**Gallus gallus FSCN1, Fascin**

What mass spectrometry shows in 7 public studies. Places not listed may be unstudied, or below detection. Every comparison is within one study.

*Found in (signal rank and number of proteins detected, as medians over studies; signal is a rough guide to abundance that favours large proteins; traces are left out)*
brain	no. 50 of 6300 (1 study)
chondrogenic micromass culture	no. 59 of 5900 (1 study)
embryonic fibroblasts	no. 76 of 2300 (1 study)
midbrain	no. 180 of 5800 (1 study)
skeletal muscle	no. 240 of 1000 (1 study)
liver	no. 910 of 3300 (2 studies, 680 to 1100)
bursa of Fabricius (Gallus gallus with Reticuloendotheliosis virus)	no. 1300 of 5600 (1 study)

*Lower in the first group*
chondrogenic micromass cultures from chicken embryonic limb bud chondroprogenitor cells | day 15 vs day 1 of chondrogenic culture | 2× (n=3)